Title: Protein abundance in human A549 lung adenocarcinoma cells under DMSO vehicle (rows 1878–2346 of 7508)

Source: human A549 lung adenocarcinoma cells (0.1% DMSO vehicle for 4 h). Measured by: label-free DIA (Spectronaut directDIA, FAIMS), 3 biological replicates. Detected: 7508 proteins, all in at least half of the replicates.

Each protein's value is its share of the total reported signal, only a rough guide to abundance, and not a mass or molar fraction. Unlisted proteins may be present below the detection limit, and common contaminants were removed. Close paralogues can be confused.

VPS4A: 65 ppm; ALDH1L2: 65 ppm; PRPF4: 65 ppm; LAS1L: 65 ppm; FAM91A1: 65 ppm; ASAH1: 65 ppm; CKMT1A: 65 ppm; TNS4: 65 ppm; FMC1: 65 ppm; CNOT3: 65 ppm; EPS15: 65 ppm; ACOT13: 65 ppm; MID1: 65 ppm; TOP2B: 65 ppm; MSTO1: 65 ppm; ARF5: 65 ppm; LPCAT1: 65 ppm; TATDN1: 65 ppm; FRYL: 65 ppm; RAP1GDS1: 65 ppm; MRPS26: 65 ppm.
ACAA1: 65 ppm; PPCS: 64 ppm; XPOT: 64 ppm; NDUFC2: 64 ppm; CD55: 64 ppm; ARHGEF12: 64 ppm; UTP6: 64 ppm; HSPB8: 64 ppm; MAIP1: 64 ppm; TUBG1: 64 ppm; RTCA: 64 ppm; BPNT2: 64 ppm; DBN1: 64 ppm; BANF1: 64 ppm; STXBP3: 64 ppm; MAGT1: 64 ppm; SAFB2: 63 ppm; ATP13A1: 63 ppm; NOP53: 63 ppm; RPL37A: 63 ppm; SH3GL1: 63 ppm.
PPIL1: 63 ppm; IFI16: 63 ppm; TRA2B: 63 ppm; LXN: 63 ppm; TTC4: 63 ppm; SCD: 62 ppm; RNF2: 62 ppm; CARM1: 62 ppm; LPP: 62 ppm; NDUFS6: 62 ppm; POTEI: 62 ppm; NCAPG: 62 ppm; RFC4: 62 ppm; CHMP1B: 62 ppm; GSK3A: 62 ppm; FAM114A1: 62 ppm; PTBP3: 62 ppm; CASK: 62 ppm; ARPC5L: 62 ppm; FUT8: 62 ppm; SCYL1: 62 ppm.
TSR1: 62 ppm; ATP5F1E/ATP5F1EP2: 62 ppm; SRRM1: 62 ppm; RBM17: 62 ppm; COPS2: 62 ppm; EXOC7: 62 ppm; PTGES2: 62 ppm; RCL1: 62 ppm; PTCD3: 62 ppm; ELP1: 62 ppm; PSMB8: 62 ppm; SEC22B: 62 ppm; TOR1A: 62 ppm; TK1: 62 ppm; RAB1B: 62 ppm; AGMAT: 61 ppm; CSTF2: 61 ppm; SNTB2: 61 ppm; CLPB: 61 ppm; THOC2: 61 ppm; NT5DC2: 61 ppm.
MRPL4: 61 ppm; HTATSF1: 61 ppm; XRCC1: 61 ppm; KPNA1: 61 ppm; NAE1: 61 ppm; SH3GLB2: 61 ppm; LANCL1: 61 ppm; PPP2R1B: 61 ppm; NOC3L: 61 ppm; CDC40: 61 ppm; DCUN1D1: 61 ppm; AP1S1: 61 ppm; MRPS18A: 61 ppm; NUP85: 61 ppm; STRBP: 61 ppm; NUP153: 61 ppm; SPCS3: 61 ppm; COPG2: 61 ppm; GEMIN5: 61 ppm; ARSL: 61 ppm; TRIP10: 61 ppm.
POLR2A: 61 ppm; PUS1: 60 ppm; QKI: 60 ppm; THUMPD3: 60 ppm; OGT: 60 ppm; NCBP2: 60 ppm; CRNKL1: 60 ppm; LRRC40: 60 ppm; DHX37: 60 ppm; ANKRD17: 60 ppm; NIPSNAP2: 60 ppm; FAM98A: 60 ppm; OXA1L: 60 ppm; HLA-C: 60 ppm; RACGAP1: 60 ppm; LIG1: 60 ppm; THOC1: 60 ppm; MVK: 60 ppm; PLCG2: 60 ppm; MAP2K6: 60 ppm; NRP2: 60 ppm.
PROCR: 60 ppm; ADD2: 60 ppm; AGPS: 60 ppm; GOLGA4: 60 ppm; DDX52: 60 ppm; TP53BP1: 60 ppm; L1RE1: 60 ppm; TBL2: 60 ppm; GOSR1: 60 ppm; EXOSC2: 59 ppm; YKT6: 59 ppm; BMS1: 59 ppm; F11R: 59 ppm; WDR3: 59 ppm; RAB2A: 59 ppm; LLPH: 59 ppm; PDCD10: 59 ppm; DHX29: 59 ppm; DENND4C: 59 ppm; COPZ1: 59 ppm; SCAMP3: 59 ppm.
PPFIBP1: 59 ppm; SNX27: 59 ppm; SRP14: 59 ppm; RBM12: 59 ppm; PFKL: 59 ppm; ELOC: 59 ppm; DAP3: 59 ppm; RTRAF: 59 ppm; C11orf54: 59 ppm; SHOC2: 59 ppm; SEPTIN11: 59 ppm; TMEM50A: 59 ppm; GYG1: 59 ppm; ARL6IP1: 58 ppm; UQCRQ: 58 ppm; ECHDC1: 58 ppm; PNN: 58 ppm; TSNAX: 58 ppm; MRPL50: 58 ppm; TIMM44: 58 ppm; MRPL44: 58 ppm.
SMG8: 58 ppm; STX4: 58 ppm; PBXIP1: 58 ppm; LSG1: 58 ppm; PRRC2C: 58 ppm; MYH14: 58 ppm; NUP133: 58 ppm; ALDH1B1: 58 ppm; TMEM214: 58 ppm; TIMMDC1: 58 ppm; RAB8B: 58 ppm; OPA1: 58 ppm; AASDHPPT: 58 ppm; PRPSAP1: 58 ppm; GOLGB1: 58 ppm; MT-ATP6: 57 ppm; USP15: 57 ppm; NUP62: 57 ppm; S100A6: 57 ppm; EIF2D: 57 ppm; MIA3: 57 ppm.
ACSS2: 57 ppm; RRP15: 57 ppm; EPS8: 57 ppm; TBC1D15: 57 ppm; RNMT: 57 ppm; TERF2: 57 ppm; IFITM2: 57 ppm; NAA20: 57 ppm; WDR82: 57 ppm; NDUFA12: 57 ppm; CYP24A1: 57 ppm; NUP54: 57 ppm; SEPTIN8: 57 ppm; H2AC21: 57 ppm; SON: 57 ppm; LRRC20: 57 ppm; SUMF2: 56 ppm; UBE2O: 56 ppm; TMT1B: 56 ppm; HPS3: 56 ppm; SLC4A1AP: 56 ppm.
PRRC1: 56 ppm; CEP170B: 56 ppm; CFDP1: 56 ppm; ZNF326: 56 ppm; NOL6: 56 ppm; EMC10: 56 ppm; ARL6IP5: 56 ppm; PFKM: 56 ppm; ACAT2: 56 ppm; BNIP2: 56 ppm; TOMM34: 56 ppm; CHMP4B: 56 ppm; TRIM21: 56 ppm; RHOF: 56 ppm; ABHD12: 56 ppm; CHERP: 56 ppm; SMC3: 56 ppm; ATP6V1H: 56 ppm; SNRPB2: 56 ppm; TACO1: 56 ppm; MRE11: 56 ppm.
ARPC1A: 56 ppm; MRPL9: 56 ppm; DENND10: 55 ppm; TXNRD3: 55 ppm; EPHB4: 55 ppm; GINS3: 55 ppm; DIMT1: 55 ppm; MED14: 55 ppm; LSM7: 55 ppm; LUC7L: 55 ppm; DNAAF5: 55 ppm; PRIM1: 55 ppm; FAM50A: 55 ppm; FNDC3A: 55 ppm; EPHX2: 55 ppm; RPS23: 55 ppm; PTGR2: 55 ppm; NTPCR: 55 ppm; CRIP1: 55 ppm; RAB22A: 55 ppm; ZW10: 55 ppm.
RFC2: 55 ppm; RAB8A: 55 ppm; TIMM13: 55 ppm; AMPD2: 55 ppm; NUBP1: 55 ppm; NIPSNAP3A: 55 ppm; UBE2D1: 55 ppm; ADPRS: 55 ppm; PRR3: 55 ppm; CAVIN3: 55 ppm; DDX56: 55 ppm; UTP15: 54 ppm; TMEM11: 54 ppm; NUMB: 54 ppm; RHOT2: 54 ppm; PALS2: 54 ppm; TMBIM6: 54 ppm; COA6: 54 ppm; POLR2B: 54 ppm; RAE1: 54 ppm; CA12: 54 ppm.
GRN: 54 ppm; SAAL1: 54 ppm; PSIP1: 54 ppm; GRB10: 54 ppm; RER1: 54 ppm; FNDC3B: 54 ppm; RP2: 54 ppm; H1-0: 54 ppm; QTRT2: 54 ppm; ATP6AP1: 54 ppm; SDF4: 54 ppm; DNAJA3: 54 ppm; HECTD1: 54 ppm; PATL1: 54 ppm; RIC8A: 54 ppm; PDE12: 54 ppm; OGFR: 54 ppm; MTHFD1L: 54 ppm; DHX36: 53 ppm; RTN3: 53 ppm; SEPTIN10: 53 ppm.
PPIL3: 53 ppm; EMD: 53 ppm; OGFOD1: 53 ppm; MRRF: 53 ppm; SCFD1: 53 ppm; CMAS: 53 ppm; EXOSC6: 53 ppm; STXBP2: 53 ppm; CUL4A: 53 ppm; CDK5RAP3: 53 ppm; GIGYF2: 53 ppm; DNPEP: 53 ppm; GMPR2: 53 ppm; MRPL54: 53 ppm; FAM3C: 53 ppm; LIMS1: 53 ppm; SMU1: 53 ppm; CDC16: 53 ppm; RUFY1: 53 ppm; BASP1: 53 ppm; FHOD1: 53 ppm.
GIT1: 53 ppm; COX20: 53 ppm; ARFIP2: 53 ppm; CHLSN: 53 ppm; DRG2: 53 ppm; PPIC: 53 ppm; MDN1: 53 ppm; ATG7: 53 ppm; HSPA12A: 53 ppm; ABR: 53 ppm; MOV10: 53 ppm; GLMN: 53 ppm; DNMT1: 53 ppm; DNAJC11: 53 ppm; DNAJB4: 53 ppm; CIRBP: 52 ppm; NDUFB7: 52 ppm; NUP214: 52 ppm; IRF2BP2: 52 ppm; PPP1R14B: 52 ppm; EPHB2: 52 ppm.
SHC1: 52 ppm; PDS5A: 52 ppm; SLC27A2: 52 ppm; RFC3: 52 ppm; OSTF1: 52 ppm; RAI14: 52 ppm; PPP6R1: 52 ppm; SLC35B2: 52 ppm; SLFN5: 52 ppm; KRR1: 52 ppm; MRPL21: 52 ppm; WASHC3: 52 ppm; GPKOW: 51 ppm; UBA3: 51 ppm; HARS2: 51 ppm; MPRIP: 51 ppm; TSSC4: 51 ppm; IWS1: 51 ppm; PRKD2: 51 ppm; TUBB4A: 51 ppm; NCK1: 51 ppm.
TPMT: 51 ppm; PTPN12: 51 ppm; COMMD2: 51 ppm; ANKHD1: 51 ppm; ANXA8L1: 51 ppm; AGL: 51 ppm; ARHGAP17: 51 ppm; RFK: 51 ppm; NDUFV2: 51 ppm; CBX8: 51 ppm; GPHN: 51 ppm; PDCL3: 51 ppm; SYNM: 51 ppm; AAAS: 51 ppm; GALK2: 51 ppm; MUC5B: 51 ppm; EIF2B4: 51 ppm; TAPBP: 51 ppm; RPS6KA1: 51 ppm; EXOC4: 51 ppm; DCTN3: 51 ppm.
MRPS12: 51 ppm; PDCD2L: 51 ppm; PTP4A2: 51 ppm; CC2D1A: 51 ppm; THUMPD1: 50 ppm; SAR1B: 50 ppm; CCZ1B/CCZ1: 50 ppm; ABCC2: 50 ppm; XPO5: 50 ppm; CPSF3: 50 ppm; POLD1: 50 ppm; SLC27A4: 50 ppm; PWP1: 50 ppm; ANKFY1: 50 ppm; NAA35: 50 ppm; TPD52: 50 ppm; AVL9: 50 ppm; LAMTOR2: 50 ppm; MMS19: 50 ppm; LARP4B: 50 ppm; SLC25A6: 50 ppm.
PICALM: 50 ppm; ERAP1: 50 ppm; P4HA2: 50 ppm; NDUFA6: 50 ppm; CDH1: 50 ppm; MON2: 50 ppm; PPP1R7: 50 ppm; MORF4L1: 50 ppm; FAHD1: 50 ppm; MMGT1: 50 ppm; NOL7: 50 ppm; SHMT1: 50 ppm; FAM136A: 50 ppm; IMP3: 50 ppm; PRP4K: 50 ppm; WDR36: 50 ppm; BIRC6: 50 ppm; CRAT: 50 ppm; YBX1: 50 ppm; GOPC: 50 ppm; PIR: 50 ppm.
CTR9: 50 ppm; MICU1: 50 ppm; IST1: 49 ppm; SRPK1: 49 ppm; KYAT3: 49 ppm; CAB39: 49 ppm; DDAH1: 49 ppm; CYP1B1: 49 ppm; KDSR: 49 ppm; MLKL: 49 ppm; IFIH1: 49 ppm; ABHD14B: 49 ppm; RBM34: 49 ppm; PCM1: 49 ppm; NMI: 49 ppm; DPH5: 49 ppm; MRPS27: 49 ppm; FAHD2A: 49 ppm; ALDH1A3: 49 ppm; ERCC6L: 49 ppm; EXOSC10: 49 ppm.
GTF3C5: 49 ppm; PSMD10: 49 ppm; TFB2M: 49 ppm; NHERF2: 49 ppm; EMC4: 49 ppm; SGPL1: 48 ppm; TUT7: 48 ppm; PTER: 48 ppm; RRM2: 48 ppm; AGFG1: 48 ppm; ENSA: 48 ppm; RRAS: 48 ppm; DHCR24: 48 ppm; MIX23: 48 ppm; NQO2: 48 ppm; PHAX: 48 ppm; AARSD1: 48 ppm; MMAB: 48 ppm; TBK1: 48 ppm; VPS25: 48 ppm; PKN2: 48 ppm.
FXR2: 48 ppm; SRSF10: 48 ppm; PTPN23: 48 ppm; GLDC: 48 ppm; STAG2: 48 ppm; DDX50: 48 ppm; NECAP1: 48 ppm.